**AMI1 (Amidase 1), Oryza sativa**

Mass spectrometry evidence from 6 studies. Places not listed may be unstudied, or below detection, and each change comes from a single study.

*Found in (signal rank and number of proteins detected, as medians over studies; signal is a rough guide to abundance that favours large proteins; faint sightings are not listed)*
leaf (Oryza sativa with Magnaporthe oryzae) [#380 of 2300 (1 study)]
seedling [#780 of 4200 (1 study)]
leaf [#1100 of 6200 (5 studies, 340 to 1800)]
seed [#2400 of 6000 (1 study)]

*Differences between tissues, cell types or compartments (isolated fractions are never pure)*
seed vs leaf, in Oryza sativa: 2.1-fold lower (n=3)